## CDK5RAP3 protein homolog (CG30291) in Drosophila melanogaster

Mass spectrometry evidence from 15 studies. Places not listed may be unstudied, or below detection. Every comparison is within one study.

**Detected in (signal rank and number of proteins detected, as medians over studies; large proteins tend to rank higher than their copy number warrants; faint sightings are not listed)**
  male accessory gland — rank 280 of 1500 (1 study)
  prepupa — rank 1500 of 6900 (1 study)
  flight muscle — rank 1000 of 2200 (1 study)
  midgut — rank 1000 of 2400 (1 study)
  larva — rank 1800 of 5100 (2 studies, 1700 to 1900)
  whole body — rank 1800 of 4900 (2 studies, 1800 to 1900)
  testis — rank 2100 of 5700 (1 study)
  S2R+ cells — rank 1900 of 4200 (1 study)
  head — rank 3000 of 5800 (2 studies, 2800 to 3300)

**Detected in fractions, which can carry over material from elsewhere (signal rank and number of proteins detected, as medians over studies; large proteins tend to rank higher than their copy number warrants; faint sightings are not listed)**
  S2 cells, lipid droplets — rank 590 of 4100 (1 study)
  Kc167 cells, nucleus — rank 720 of 3600 (1 study)
  L2-4 cells, final pellet — rank 810 of 3300 (1 study)
  L2-4 cells, membranes — rank 1100 of 3900 (1 study)

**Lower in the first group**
  fat body of third instar Drosophila melanogaster larvae; POLγ exonuclease-deficient mtDNA mutator vs tamas wild-type control: 1.8x (n=4)
  dissected guts of adult female Drosophila melanogaster; P. entomophila infection (16 h) vs uninfected: 1.9x (n=5)

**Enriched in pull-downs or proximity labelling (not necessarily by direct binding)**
  streptavidin pull-downs of biotinylated proteins from Drosophila S2 cells; dSTING-MiniTurbo pull-down vs EGFP control: 5x (n=6)